Sus scrofa WBP2 (WW domain binding protein 2)

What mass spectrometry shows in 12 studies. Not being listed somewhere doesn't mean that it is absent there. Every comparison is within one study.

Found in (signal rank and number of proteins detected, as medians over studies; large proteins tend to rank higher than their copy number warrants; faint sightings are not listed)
* lung | #810 of 4600 (1 study)
* cerebral cortex | #880 of 4600 (1 study)
* skeletal muscle | #1000 of 3000 (1 study)
* caudate nucleus | #1400 of 5100 (1 study)
* pancreatic ductal organoids | #2600 of 8300 (1 study)
* liver | #2400 of 5600 (1 study)
* anterior pituitary cells | #2800 of 6400 (1 study)
* heart left ventricle | #2400 of 3500 (1 study)
* endometrium | #3100 of 5100 (1 study)
* pancreas | #3800 of 6500 (2 studies, 2900 to 4700)
* right atrium | #3500 of 5200 (1 study)

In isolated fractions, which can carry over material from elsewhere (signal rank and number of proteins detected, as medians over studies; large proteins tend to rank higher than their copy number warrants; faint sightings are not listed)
* seminal plasma, extracellular vesicles | #490 of 1700 (1 study)